IQ calmodulin-binding motif-containing protein 1 (Iqcb1), Mus musculus

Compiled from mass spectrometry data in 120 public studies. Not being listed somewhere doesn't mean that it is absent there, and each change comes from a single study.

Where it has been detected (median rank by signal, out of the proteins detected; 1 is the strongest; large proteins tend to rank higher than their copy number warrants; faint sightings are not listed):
cortico-hippocampal neurons  rank 520 of 3800 (1 study)
spermatocytes  rank 1100 of 7000 (1 study)
embryo head  rank 1800 of 7400 (1 study)
spermatogonia  rank 1900 of 5900 (2 studies, 1400 to 2300)
neural stem cells  rank 2000 of 6000 (2 studies, 180 to 3800)
thalamus  rank 2700 of 8800 (1 study)
midbrain  rank 2100 of 5100 (1 study)
primary neurons  rank 2900 of 9200 (1 study)
ML-1 cells  rank 2600 of 7100 (1 study)
anterior presomitic mesoderm  rank 2700 of 7500 (1 study)
somites  rank 2800 of 7500 (1 study)
testis  rank 2600 of 6600 (6 studies, 1400 to 4900)
posterior presomitic mesoderm  rank 3000 of 7400 (1 study)
round spermatids  rank 2800 of 6100 (2 studies, 2300 to 3300)
cerebral cortex  rank 2900 of 6600 (3 studies, 1400 to 3100)
hypothalamus  rank 2900 of 6700 (4 studies, 2300 to 4200)
gastruloids  rank 2600 of 5000 (1 study)
striatum  rank 3000 of 6500 (5 studies, 2200 to 3800)
B cells  rank 3300 of 7500 (1 study)
retina  rank 3400 of 7300 (1 study)
cortical neurons  rank 3100 of 5800 (6 studies, 2000 to 4200)
hippocampus  rank 3200 of 5900 (12 studies, middle half 2700 to 3500)
pancreatic islets  rank 3800 of 8500 (2 studies, 3500 to 4100)
hippocampal neurons  rank 3600 of 7300 (2 studies, 3100 to 4000)
head  rank 3200 of 5800 (1 study)
brain  rank 3500 of 6600 (17 studies, middle half 3300 to 4000)
prefrontal cortex  rank 3500 of 6300 (2 studies, 2600 to 4400)
dorsal root ganglion  rank 4200 of 8800 (2 studies, 4200 to 4300)
embryonic stem cells  rank 3300 of 5500 (12 studies, middle half 3100 to 3600)
pluripotent stem cells  rank 3900 of 7000 (1 study)
Th2 cells  rank 4000 of 7200 (1 study)
activated B cells  rank 4200 of 7800 (2 studies, 4000 to 4400)
embryo  rank 3600 of 5700 (1 study)
cerebellum  rank 3800 of 6300 (2 studies, 3300 to 4200)
neocortex  rank 3500 of 5100 (1 study)
lung adenocarcinoma cells  rank 3700 of 5500 (1 study)
mini-oocytes  rank 3800 of 6000 (1 study)
embryonic fibroblasts  rank 4100 of 6900 (9 studies, middle half 3700 to 5100)
tenocytes  rank 3900 of 6200 (1 study)
CGR8 cells  rank 4000 of 6000 (1 study)
B16-F10 cells  rank 4700 of 7400 (1 study)
lung fibroblasts  rank 4700 of 7100 (1 study)
spinal cord stem cell cultures  rank 5000 of 7700 (1 study)
MIN6 cells  rank 5300 of 8300 (1 study)
T cells  rank 5100 of 7400 (1 study)
BV-2 cells  rank 5400 of 8100 (1 study)
liver  rank 5400 of 7900 (3 studies, 1400 to 5500)
kidney  rank 6400 of 11000 (1 study)

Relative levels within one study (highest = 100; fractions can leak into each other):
brain 100, liver 46, kidney 28
dorsal spinal cord 100, dorsal root ganglion 15, sciatic nerve 4, paw skin 2
fractions of neural stem cells: cytosol 100, whole 78, nucleus 23
hippocampus 100, septum 85, olfactory bulb 82, frontal cortex 81, down to cerebellum 35

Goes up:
activated vs naive, in primary B cells from mouse lymph nodes: 3.3-fold (n=3)
LPS and IL-4 (24 h) vs naive, in CD19+ B cells sorted from lymph nodes of adult C57BL/6 mice: 2.1-fold (n=3)
TLR9 ligand added vs none, in Rock1 knockout B cells stimulated with anti-IgM and anti-CD40, in splenic CD23+ B cells from mice, purified and stimulated in vitro: 1.3-fold (n=4)
anti-CD40 + IL-4 (40 h) vs naive, in B cells purified from lymph nodes of adult C57BL/6 mice: 4.5-fold (n=3)
anti-IgM (40 h) vs naive, in B cells purified from lymph nodes of adult C57BL/6 mice: 1.9-fold (n=3)
anti-IgM + anti-CD40 (40 h) vs naive, in B cells purified from lymph nodes of adult C57BL/6 mice: 2.8-fold (n=3)
anti-IgM + anti-CD40 + IL-4 (40 h) vs naive, in B cells purified from lymph nodes of adult C57BL/6 mice: 5.3-fold (n=3)
anti-IgM + IL-4 (40 h) vs naive, in B cells purified from lymph nodes of adult C57BL/6 mice: 4.6-fold (n=3)
Clpp knockout vs control, both with non-targeting siRNA, in immortalized mouse embryonic fibroblasts: quantified only in CLPP KO (n=3)
48 h vs 0 h, in mouse embryonic stem cell-derived gastruloids: 1.7-fold (n=3)
round spermatids vs late diplotene spermatocytes, in sorted male germ cells from mouse testis: 1.6-fold (n=3)
zygotene vs leptotene spermatocytes, in sorted male germ cells from mouse testis: 2.4-fold (n=3)
HDAC1 knockout vs wild type, under classical Th2 polarisation, in in vitro polarised CD4+ T cells from spleen and lymph nodes of mice: 1.4-fold (n=4)

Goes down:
serum/LIF steady state vs 2iL ground state, in mouse E14Tg2a embryonic stem cells: 1.6-fold (n=3)
2iL to serum/LIF for 1 day vs 2iL, in mouse E14Tg2a embryonic stem cells: 2-fold (n=3)
2iL to serum/LIF for 3 days vs 2iL, in mouse E14Tg2a embryonic stem cells: 2-fold (n=3)
CHIR99021 only (PD0325901 withdrawn) for 1 day vs 2iL, in mouse E14Tg2a embryonic stem cells: 1.5-fold (n=3)
XO vs XX wild type, in female 1.8 XX mouse embryonic stem cells: 1.8-fold (n=6)
osmotic stress (sucrose 450 mosm/L, 24 h) vs control medium, both Bpgm knockdown, in mouse embryonic fibroblast (MEF) cells: quantified only in siBPGM control (n=5)
Ndufs4 knockout vs non-targeting control, in allograft tumors of mouse melanoma cells grown in C57BL/6 mice: 1.8-fold (n=4)
Mettl9 knockout vs wild type, in neural stem cells differentiated in culture from mouse E14 embryonic stem cells: 1.9-fold (n=3)
postnatal day 15 vs day 10, in oocytes isolated from mouse ovaries: 2.5-fold (n=6)
postnatal day 21 vs day 15, in oocytes isolated from mouse ovaries: 4.3-fold (n=6)
spared nerve injury vs sham surgery, 14 days after, in sciatic nerve of 4-week-old male mice: 1.5-fold (n=6)
early diplotene vs late pachytene spermatocytes, in sorted male germ cells from mouse testis: 1.8-fold (n=3)

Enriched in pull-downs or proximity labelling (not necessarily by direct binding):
Anxa1-Cre APEX2 pull-down vs Cre-negative control, Lrrk2 G2019S vehicle, in streptavidin pull-downs of APEX2-biotinylated proteins from the substantia nigra pars compacta of adult mice with Anxa1-Cre-targeted dopamine neurons: quantified only in G2019S vehicle (n=3)

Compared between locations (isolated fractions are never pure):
cerebellum vs frontal cortex, in Mus musculus: 2.4-fold lower (n=8)
dorsal spinal cord vs dorsal root ganglia, in Mus musculus: 6.4-fold higher (n=6)
kidney vs brain, in Mus musculus: 3.6-fold lower (n=2)
liver vs brain, in Mus musculus: 2.2-fold lower (n=2)
nucleus vs whole cell input, in mouse neural stem cells: 3.4-fold lower (n=4)
nucleus vs cytosol, in mouse neural stem cells: 4.4-fold lower (n=4)

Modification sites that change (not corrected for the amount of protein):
S413 phosphorylation (Q8BP00): TrkC D240A;D242A knock-in vs wild type, in cortex of 4-6 week-old mice: 1.5-fold higher (n=4)
S413 phosphorylation (Q8BP00): norepinephrine (30 min) vs untreated, in isolated pancreatic islets of mice: 1.4-fold lower (n=3)